## FUB1, Silencing boundary-establishment protein FUB1, Saccharomyces cerevisiae

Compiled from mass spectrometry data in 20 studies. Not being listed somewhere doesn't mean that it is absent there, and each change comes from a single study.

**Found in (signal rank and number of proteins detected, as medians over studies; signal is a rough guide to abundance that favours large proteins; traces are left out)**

cultured cells: rank 2300 of 3900 (17 studies, middle half 1700 to 2600)

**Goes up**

tunicamycin (4 h) vs untreated [wild-type Saccharomyces cerevisiae cells grown in SCD medium]: 2.3-fold (n=4)
10 h vs 0 h in sporulation medium [diploid SK1 budding yeast cells]: 1.6-fold (n=3)
desiccated and rehydrated soluble fraction vs total lysate [clarified lysate of Saccharomyces cerevisiae BY4742 cells from log-phase culture]: 2.2-fold (n=3)

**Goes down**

atg13 deletion vs wild type, both under nitrogen starvation [Saccharomyces cerevisiae W303-derived yeast cells]: 1.8-fold (n=3)

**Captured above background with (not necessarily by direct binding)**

HA-PUB1 WT pull-down vs background control pull-down [anti-HA pull-downs from Saccharomyces cerevisiae cell lysates]: 3.2-fold (n=5)